== NP_001123450.1 – cytochrome b-c1 complex subunit 9 in Sus scrofa ==

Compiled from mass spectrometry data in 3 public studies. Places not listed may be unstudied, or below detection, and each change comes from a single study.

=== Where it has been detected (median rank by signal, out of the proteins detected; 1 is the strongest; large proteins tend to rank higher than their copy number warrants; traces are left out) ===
heart [no. 420 of 1300 (2 studies, 340 to 510)]
skeletal muscle (thigh) [no. 540 of 1700 (1 study)]
triceps brachii muscle [no. 650 of 950 (1 study)]
skeletal muscle (upper arm) [no. 870 of 1600 (1 study)]
muscle satellite cells [no. 1200 of 2700 (1 study)]
skeletal muscle [no. 970 of 1800 (2 studies, 950 to 980)]